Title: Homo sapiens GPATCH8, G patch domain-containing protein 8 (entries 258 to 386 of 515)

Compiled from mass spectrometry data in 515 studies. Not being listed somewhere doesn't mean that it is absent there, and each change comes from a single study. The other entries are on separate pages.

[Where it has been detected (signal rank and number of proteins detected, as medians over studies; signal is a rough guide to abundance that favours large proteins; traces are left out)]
- EOL-1 cells  no. 3800 of 5900 (1 study)
- Ishikawa cells  no. 4100 of 6800 (1 study)
- T47D cells  no. 3900 of 6200 (2 studies, 3300 to 4600)
- U-87 MG cells  no. 4400 of 7900 (2 studies, 3700 to 5200)
- ML-2 cells  no. 3800 of 5800 (1 study)
- NCI-H660 cells  no. 4900 of 9500 (1 study)
- neural stem cells  no. 4600 of 8400 (2 studies, 4300 to 5000)
- transplanted colon organoids  no. 4200 of 6700 (1 study)
- bronchial epithelial cells  no. 3800 of 5500 (1 study)
- head and neck squamous cell carcinoma tumor  no. 4900 of 9200 (1 study)
- SK-N-BE(2) cells  no. 4100 of 6600 (2 studies, 3300 to 4900)
- peripheral blood leukemia cells  no. 3800 of 5600 (2 studies, 3800 to 3900)
- MEG-01 cells  no. 4400 of 7300 (2 studies, 4200 to 4600)
- OV81.2 cells  no. 4400 of 7200 (1 study)
- PSN1 cells  no. 4900 of 8900 (1 study)
- MOLM-13 cells  no. 4500 of 7600 (2 studies, 3800 to 5200)
- placenta barrier model  no. 4300 of 7000 (1 study)
- QBI-293 cells  no. 4300 of 7000 (1 study)
- liver sinusoidal endothelial cells  no. 4300 of 6800 (1 study)
- HMy2.C1R cells  no. 4600 of 7700 (1 study)
- Mono-Mac-6 cells  no. 4000 of 6000 (1 study)
- Huh7 cells  no. 4500 of 7600 (7 studies, 2800 to 5500)
- SKM-1 cells  no. 4000 of 6000 (1 study)
- SK-MEL-2 cells  no. 4200 of 6600 (1 study)
- LS174T cells  no. 4100 of 6000 (1 study)
- H460 cells  no. 4200 of 6500 (1 study)
- OPM-2 cells  no. 4700 of 8100 (1 study)
- CD4+ T cells  no. 4600 of 7700 (2 studies, 4100 to 5100)
- colon cancer cells  no. 4100 of 6100 (1 study)
- HUVEC  no. 4900 of 8500 (3 studies, 4500 to 4900)
- OV231 cells  no. 4500 of 7200 (1 study)
- pericytes  no. 4300 of 6500 (1 study)
- 2-cell embryo  no. 4100 of 6100 (1 study)
- KG-1 cells  no. 4100 of 6000 (1 study)
- endothelial colony forming cells  no. 4900 of 8300 (1 study)
- enteroids  no. 4300 of 6300 (1 study)
- organotypic epidermis  no. 4400 of 6700 (1 study)
- medulloblastoma  no. 4900 of 8200 (1 study)
- colorectal tumor  no. 5400 of 10000 (1 study)
- medulloblastoma tumor  no. 4900 of 8300 (1 study)
- CD8+ CAR-T cells  no. 4300 of 6400 (1 study)
- OECM-1 cells  no. 4400 of 6700 (1 study)
- leukemic stem/progenitor cells  no. 4900 of 7800 (1 study)
- iPSC-derived cardiac cells  no. 4600 of 6800 (1 study)
- NCI-H2030 cells  no. 4400 of 6200 (1 study)
- iPSC-derived astrocytes  no. 4600 of 6900 (2 studies, 4500 to 4700)
- cerebral organoids  no. 4800 of 7500 (3 studies, 4200 to 5200)
- valve interstitial cells  no. 4800 of 7600 (1 study)
- melanoma cells  no. 4800 of 7400 (1 study)
- skin tumor  no. 4500 of 6500 (1 study)
- T-REx-293 cells  no. 5300 of 8900 (1 study)
- mobilized peripheral blood CD34+ cells  no. 5100 of 8300 (1 study)
- aortic endothelial cells  no. 5200 of 8600 (1 study)
- EA.hy926 cells  no. 5000 of 7900 (2 studies, 4100 to 5900)
- ovarian tumor  no. 5100 of 8100 (2 studies, 4700 to 5600)
- brain endothelial cells  no. 5300 of 8500 (1 study)
- kidney endothelial cells  no. 5300 of 8500 (1 study)
- retinal pigment epithelium  no. 4800 of 7100 (1 study)
- EBC-1 cells  no. 4800 of 7100 (1 study)
- lung endothelial cells  no. 5300 of 8500 (1 study)
- H441 cells  no. 5100 of 7600 (1 study)
- blood outgrowth endothelial cells  no. 5400 of 8300 (1 study)
- LNCaP cells  no. 5600 of 8800 (1 study)
- cardiac endothelial cells  no. 5500 of 8400 (1 study)
- liver endothelial cells  no. 5500 of 8400 (1 study)
- lentoid bodies  no. 5700 of 8700 (1 study)
- SW1463 cells  no. 5800 of 8600 (1 study)
- iPSC-derived dopaminergic neurons  no. 6000 of 8800 (1 study)
- prefrontal cortex  no. 5900 of 8500 (1 study)

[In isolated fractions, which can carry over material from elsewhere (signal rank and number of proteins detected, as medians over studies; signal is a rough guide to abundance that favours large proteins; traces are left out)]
- KU812 cells, RNA-binding proteome  no. 320 of 1400 (1 study)
- Huh7 cells, cytoplasm  no. 880 of 5700 (1 study)
- HEK293 cells, polysome fractions 11-20  no. 670 of 2300 (1 study)
- fibroblasts, nucleus (Homo sapiens with Murine respirovirus)  no. 1500 of 6600 (1 study)
- foreskin fibroblasts, nucleus  no. 1200 of 4500 (1 study)
- fibroblasts, nucleus  no. 1500 of 6600 (1 study)
- RPE1 cells, chromatin  no. 1300 of 4600 (1 study)
- angular gyrus, sarkosyl-insoluble fraction  no. 2200 of 7500 (1 study)

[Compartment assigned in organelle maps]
- nucleus  NCI-H1568 cells, NCI-H1975 cells, NCI-H2009 cells, NCI-H727 cells, U2OS cells, liver, HEK293 cells, SGBS adipocytes, CFBE41o- cells
- nucleosol  HCC827 cells, MCF7 cells, NCI-H322 cells

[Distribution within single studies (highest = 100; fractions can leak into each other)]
- MIA PaCa-2 cells 100, SW1990 cells 85, Panc 10.05 cells 63, HPAC cells 48, down to AsPC-1 cells 37
- fractions of HEK293T cells: REEP5-positive ER membrane vesicles 100, microsomes 54, whole 49

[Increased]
- 3D culture vs 2D culture — human C3A hepatocellular carcinoma cells — 1.5x (n=3)
- invasive carcinoma vs FOXJ1-negative epithelium — laser-microdissected epithelial cells from human fallopian tube lesions and high-grade serous carcinoma — 1.7x (n=6)
- day 7 vs day 0 of differentiation — human imBMEP-A immortalized bone marrow erythroid progenitor cells — 1.6x (n=8)
- Ngn2-induced neurons (18 days) vs hiPSCs — human hiPSC-derived Ngn2-induced neurons vs human hiPSCs — 3.2x (n=2)
- iPSC 201B7 vs parental dermal fibroblasts — human induced pluripotent stem cells 201B7 vs human dermal fibroblasts HDF1388 in culture — 1.8x (n=3)
- PMA vs untreated, in SNORD91A-inactivated cells — human K562 cells with SNORD91A gene inactivated — 1.6x (n=4)
- Plasmax vs DMEM culture medium — human MDA-MB-231BR breast cancer cells — quantified only in Plasmax (n=3)
- BCL2 inhibitor (72 h) vs DMSO — human high-grade serous ovarian cancer cells — 3.9x (n=3)
- TA shRNA knockdown vs no knockdown, both with doxycycline for 9 days — human WaGa Merkel cell carcinoma cells — 1.6x (n=3)

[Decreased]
- PeS-9 (4 µM, 48 h) vs DMSO vehicle — human 22Rv1 prostate cancer cells — 1.6x (n=3)
- RTCB knockout vs non-targeting control, both pre-treated with interferon alpha — human A549 lung adenocarcinoma cells pre-treated with interferon alpha — 1.6x (n=4)
- osteogenic induction for 14 days vs growth medium (day 0), control shRNA cells — human ASC/TERT1 adipose-derived mesenchymal stem cells carrying a control shRNA vector — 1.6x (n=3)
- SARS-CoV-2 infection vs mock, both vehicle-treated — primary normal human bronchial epithelial cells (NHBE) grown in culture — 1.7x (n=6)
- BT-549 triple-negative breast cancer cells vs non-tumorigenic MCF-10A cells — human BT-549 breast cancer cells vs human MCF-10A breast epithelial cells — 2.8x (n=9)
- RS-35d (20 µM, 24 h) vs DMSO vehicle — human BxPC-3 pancreatic ductal adenocarcinoma cells — 6.9x (n=3)
- SARS-CoV-2 infection (24 h) vs mock — human Calu-3 cells — 1.4x (n=3)
- cortical organoids (IDMA medium) vs undifferentiated iPSCs — 10-week cortical organoids differentiated from human induced pluripotent stem cells vs human induced pluripotent stem cells (UCLiOO017-A-1 line) — 24x (n=3)
- testosterone, follistatin and myokine cocktail combined vs untreated — human embryonic stem cell-derived skeletal muscle myotubes (GENEA016 line) differentiated in culture — 1.7x (n=3)
- follistatin vs untreated — human embryonic stem cell-derived skeletal muscle myotubes (GENEA016 line) differentiated in culture — 1.7x (n=3)
- replicative senescent vs proliferative, both ATP-supplemented — NP-40-insoluble fraction of human IMR90 lung fibroblasts — 1.6x (n=4)
- day 1 vs day 0 of neuronal differentiation — H9 human embryonic stem cells differentiating into induced neurons by NGN2 induction — 1.7x (n=2)
- day 2 vs day 0 of neuronal differentiation — H9 human embryonic stem cells differentiating into induced neurons by NGN2 induction — 1.9x (n=2)
- day 4 vs day 0 of neuronal differentiation — H9 human embryonic stem cells differentiating into induced neurons by NGN2 induction — 1.6x (n=2)
- day 6 vs day 0 of neuronal differentiation — H9 human embryonic stem cells differentiating into induced neurons by NGN2 induction — 1.5x (n=2); this study has 2 more such comparisons
- day 7 of neuronal induction vs undifferentiated iPSCs — human iPSC-derived cells carrying doxycycline-inducible NGN2, cultured feeder-free — 1.6x (n=3)
- day 14 of neuronal induction vs undifferentiated iPSCs — human iPSC-derived cells carrying doxycycline-inducible NGN2, cultured feeder-free — 2x (n=3)
- day 7 of neuronal differentiation vs undifferentiated iPSCs — human KOLF2.1J iPSCs differentiated into neurons in culture — 1.6x (n=5)
- day 13 of differentiation vs day 0 iPSCs — human Ff-I01 iPSCs differentiated into hepatocyte-like cells in 2D culture — 1.5x (n=3)
- day 17 of differentiation vs day 0 iPSCs — human Ff-I01 iPSCs differentiated into hepatocyte-like cells in 2D culture — 1.7x (n=2)
- day 21 of differentiation vs day 0 iPSCs — human Ff-I01 iPSCs differentiated into hepatocyte-like cells in 2D culture — 1.4x (n=3)
- heat shock (0 h recovery) vs mock shock — NP-40-soluble proteins of human K562 cells — 1.3x (n=3)
- imatinib-resistant ImR vs parental K562, both drug-free — human K562 chronic myeloid leukemia cells and their imatinib-resistant derivative ImR — 1.3x (n=4)
- LNCaP prostate cancer cells vs benign RWPE-1 cells, both in MEM — human LNCaP prostate cancer cells vs human RWPE-1 benign prostate epithelial cells — 2.4x (n=3)
- palbociclib (7 days) vs DMSO, in serum-containing medium — human MDA-MB-231 breast cancer cells — 1.7x (n=2)
- palbociclib (7 days) vs DMSO, serum-free medium for the last 24 h — human MDA-MB-231 breast cancer cells — 1.6x (n=3)
- MDA-MB-231 triple-negative breast cancer cells vs non-tumorigenic MCF-10A cells — human MDA-MB-231 breast cancer cells vs human MCF-10A breast epithelial cells — 2.4x (n=9)
- doxycycline-induced EWSR1-FLI1 knockdown vs untreated — human MHH-ES-1 Ewing sarcoma cells with doxycycline-inducible EWSR1-FLI1 shRNA — 1.5x (n=3)
- day 8 vs day 0 of neuronal induction, 2D culture — human ReNcell neural stem cells differentiated into neurons — 1.5x (n=2)
- day 18 vs day 0 of neuronal induction, 2D culture — human ReNcell neural stem cells differentiated into neurons — 1.6x (n=2)
- day 18 vs day 0 of neuronal induction, 3D culture — human ReNcell neural stem cells differentiated into neurons — 1.3x (n=2)
- palbociclib 6 days vs 2 days — human RPE1 cells arrested in G1 with palbociclib — 1.4x (n=3)
- palbociclib alone (enlarged) vs palbociclib plus Torin1 for 6 days — human RPE1 cells arrested in G1 with palbociclib — 1.5x (n=3)
- enlarged cells vs contact-inhibited cells, both in palbociclib for 6 days — human RPE1 cells arrested in G1 with palbociclib — 1.4x (n=3)
- retinoic acid in 10% FBS for 6 days vs undifferentiated — human SH-SY5Y neuroblastoma cells — 1.6x (n=3)
- 7 days after wounding vs 1 day after wounding — full-thickness skin biopsies from leg wounds of healthy older adults — 1.3x (n=14)
- PIK3R2 siRNA vs nonspecific siRNA — human SKOV3 ovarian cancer cells — 1.9x (n=3)
- DON plus prostratin vs untreated — human U937 promonocytic cells — 1.4x (n=3)
- aging vs control — human WI-38 fibroblast cells — 1.8x